DG 34:0

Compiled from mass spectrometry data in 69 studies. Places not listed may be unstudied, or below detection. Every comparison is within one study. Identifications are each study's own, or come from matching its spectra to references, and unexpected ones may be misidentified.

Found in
- blood plasma (Homo sapiens): 14 studies
- liver (Mus musculus): 6 studies
- blood plasma (Mus musculus): 5 studies
- feces (Homo sapiens): 4 studies
- head (Drosophila melanogaster): 3 studies
- blood serum (Homo sapiens): 3 studies
- retina (Mus musculus): 3 studies
- sciatic nerve (Mus musculus): 3 studies
- kidney (Mus musculus): 2 studies
- skeletal muscle (Mus musculus): 2 studies
- cerebral cortex (Mus musculus): 2 studies
- lung airways (Mus musculus): 2 studies
- blood plasma (Rattus norvegicus): 2 studies
- feces (microbial community with Homo sapiens): 2 studies
- eggs (Aedes albopictus): 1 study
- Huh7 cells (Homo sapiens): 1 study
- Huh-7 Lok cells (Homo sapiens): 1 study
- subcutaneous adipose tissue (Homo sapiens): 1 study
- skeletal muscle (Homo sapiens): 1 study
- muscle (Homo sapiens): 1 study
- liver (Homo sapiens): 1 study
- urine (Homo sapiens): 1 study
- K562 cells (Homo sapiens): 1 study
- prostate (Homo sapiens): 1 study
- BE(2) cells (Homo sapiens): 1 study
- CHLA-122 cells (Homo sapiens): 1 study
- CHLA-15 cells (Homo sapiens): 1 study
- hepatocytes (Homo sapiens): 1 study
- HEK293T cells (Homo sapiens): 1 study
- thyroid (Homo sapiens): 1 study
- frontal cortex (Homo sapiens): 1 study
- temporal cortex (Brodmann area 38) (Homo sapiens): 1 study
- Hep3B cells (Homo sapiens): 1 study
- glioblastoma stem cells (Homo sapiens): 1 study
- brain (Mesocricetus auratus): 1 study
- dorsal root ganglion (Mus musculus): 1 study
- macrophages (Mus musculus): 1 study
- epididymal adipose tissue (Mus musculus): 1 study
- cecum (Mus musculus): 1 study
- cecum (Mus musculus with Bacteroides thetaiotaomicron): 1 study
- blood serum (Mus musculus): 1 study
- feces (Mus musculus): 1 study
- cerebrum (Mus musculus): 1 study
- CD4+ T cells (Mus musculus): 1 study
- portal vein plasma (Mus musculus): 1 study
- cecal contents (Mus musculus): 1 study
- supraspinatus muscle (Rattus norvegicus): 1 study
- distal colon (Rattus norvegicus): 1 study
- colon (Rattus norvegicus): 1 study
- intestinal neoplasm (Rattus norvegicus): 1 study
- liver (Rattus norvegicus): 1 study

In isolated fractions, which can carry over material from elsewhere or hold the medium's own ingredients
- corpus luteum, lipid droplets (Bos taurus): 1 study
- frontal cortex, extracellular vesicles (Homo sapiens): 1 study
- cultured cells, culture medium (Veillonella parvula): 1 study

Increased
- enteral nutrition diet vs omnivore diet, day 5, in blood plasma of healthy adult volunteers: 1.5-fold (n=9)
- after meal vs before meal, high-fat diet, in blood plasma of rats fed a high-fat diet: 2.2-fold (n=10)
- high-fat diet vs low-fat control diet, before meal, in blood plasma of rats fed a high-fat diet vs blood plasma of rats fed a low-fat control diet: 1.9-fold (n=10)
- high-fat diet vs low-fat control diet, after meal, in blood plasma of rats fed a high-fat diet vs blood plasma of rats fed a low-fat control diet: 3.9-fold (n=10)
- PTEN and TP53 knockout vs wild type, both 4 months old, in human iPSC-derived brain organoids: 3.6-fold (n=5)
- PTEN, TP53, CDKN2A and CDKN2B knockout vs wild type, both 4 months old, in human iPSC-derived brain organoids: 3.3-fold (n=5)
- lactate plus nitrate vs nitrate alone, in Veillonella parvula cells grown anaerobically in SK medium: 1.8-fold (n=3)
- fatty acid-enriched medium vs untreated, in cultured primary human hepatocytes: 3.2-fold (n=4)
- db/db diabetic vs db/m control, in sciatic nerve of mice: 2.8-fold (n=10)

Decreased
- 6 months vs baseline on the Ornish diet, in plasma of obese postmenopausal breast cancer survivors on the Ornish diet weight-loss program: 1.9-fold (n=10)
- Th17 conditions vs no added cytokines, wild type, in in vitro differentiated CD4+ T cells from wild-type C57BL/6 mice: 3.4-fold (n=3)
- vegan diet vs omnivore diet, in stool of healthy adult volunteers: 1.7-fold (n=8)
- oleic acid (24 h) vs basal medium, in wild-type PNPLA3 cells, in human Hep3B cells expressing wild-type PNPLA3: 2.6-fold (n=12)
- oleic acid (24 h) vs basal medium, in PNPLA3(I148M) cells, in human Hep3B cells expressing PNPLA3(I148M): 3.3-fold (n=12)
- 1000 nM methotrexate (24 h) vs vehicle, in human K562 cells: 3.7-fold (n=10)
- aged (112 weeks) vs young (8 weeks), in liver of male C57BL/6J mice: 2.3-fold (n=5)
- myriocin vs no myriocin, both on trans-fatty-acid high-fat diet, in liver of Ldlr-/- mice: 1.8-fold (n=10)
- aged (112 weeks) vs young (8 weeks), in femoral muscle of male C57BL/6J mice: 1.6-fold (n=5)
- 10 days after rotator cuff tear vs before tear, in left supraspinatus muscle of rats: 2.7-fold (n=5)
- 30 days after rotator cuff tear vs before tear, in left supraspinatus muscle of rats: 2.2-fold (n=5)
- 60 days after rotator cuff tear vs before tear, in left supraspinatus muscle of rats: 1.6-fold (n=5)